ahpF (Alkyl hydroperoxide reductase subunit F), Pseudomonas aeruginosa

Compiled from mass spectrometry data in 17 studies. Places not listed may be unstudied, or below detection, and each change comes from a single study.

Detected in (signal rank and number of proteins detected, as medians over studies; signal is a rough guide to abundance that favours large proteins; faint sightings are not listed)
• cultured cells (Pseudomonas aeruginosa with Pseudomonas phage phiKZ) | #410 of 3000 (2 studies, 390 to 420)
• cultured cells | #790 of 2800 (15 studies, middle half 430 to 1100)
• pellicle biofilm | #740 of 1800 (1 study)
• cultured cells (Pseudomonas aeruginosa with Pseudomonas phage WCHPA-P1) | #1000 of 3400 (1 study)
• intracellular in epithelial cells (Pseudomonas aeruginosa with Homo sapiens) | #1600 of 4200 (1 study)

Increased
• Pseudomonas aeruginosa clinical isolate LESB58 grown in cation-adjusted Mueller-Hinton broth; hydrogen peroxide (2 h) vs untreated 2 h control: 5.1x (n=4)
• Pseudomonas aeruginosa clinical isolate LESlike1 grown in cation-adjusted Mueller-Hinton broth; hydrogen peroxide (2 h) vs untreated 2 h control: 6.1x (n=4)
• Pseudomonas aeruginosa UCBPP-PA14 cells in MOPS minimal medium; nutrient-replete growth vs 48 h nitrogen starvation: 19x (n=4)